Gastrocnemius metabolites in aged male mice bearing orthotopic KPC pancreatic tumours versus saline controls

Aged (78-week-old) male mice received orthotopic pancreatic implants of KPC cells, which form aggressive Kras- and p53-mutant pancreatic tumours that induce cancer cachexia. Saline-injected mice of the same age served as controls. Gastrocnemius muscle was collected at the tumour-bearing animals' humane endpoint and analysed by positive-mode reversed-phase mass spectrometry.

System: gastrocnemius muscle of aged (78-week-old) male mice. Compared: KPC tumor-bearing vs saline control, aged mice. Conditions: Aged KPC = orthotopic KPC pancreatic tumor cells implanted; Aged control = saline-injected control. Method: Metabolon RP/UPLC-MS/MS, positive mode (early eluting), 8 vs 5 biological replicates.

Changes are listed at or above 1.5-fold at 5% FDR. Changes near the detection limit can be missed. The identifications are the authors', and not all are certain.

Of 447 compounds compared, 9 were higher and 7 lower in “Aged KPC” than in “Aged control”.

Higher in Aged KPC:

| molecule | factor | consistent replicates | q |
| --- | --- | --- | --- |
| CDP-choline | 7.7-fold | 8/8 | 0.02 |
| Choline | 3.3-fold | 7/8 | 0.02 |
| 2-Hydroxy-3-methylvaleric acid | 3.2-fold | 8/8 | 0.02 |
| N-Glycolylneuraminic acid | 2.7-fold | 8/8 | 0.02 |
| N-Acetylphenylalanine | 2.6-fold | 7/8 | 0.03 |
| Kynurenine | 2.6-fold | 8/8 | 0.02 |
| 2-Hydroxyisovaleric acid | 2.3-fold | 8/8 | 0.02 |
| PC P-16:0/18:2 (tentative) | 1.9-fold | 7/8 | 0.04 |
| myo-Inositol | 1.8-fold | 8/8 | 0.03 |

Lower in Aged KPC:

| molecule | factor | consistent replicates | q |
| --- | --- | --- | --- |
| NADH | 13-fold | 8/8 | 0.02 |
| 2-Oxoglutaric acid | 5.6-fold | 8/8 | 0.02 |
| Hydroxyproline | 3.4-fold | 8/8 | 0.03 |
| N-Methylproline | 2.5-fold | 8/8 | 0.03 |
| PG 16:0_18:2 | 2-fold | 8/8 | 0.02 |
| 4-Hydroxynonenal-glutathione | 2-fold | 8/8 | 0.02 |
| PC 14:0/16:0 | 1.8-fold | 8/8 | 0.03 |

Choline and its activated form CDP-choline rise, which points to altered phosphatidylcholine turnover in wasting muscle, and kynurenine, a tryptophan metabolite induced by inflammation, is also higher. NADH and 2-oxoglutaric acid fall sharply; NADH is labile, so part of this drop may reflect tissue handling at the endpoint in sick animals.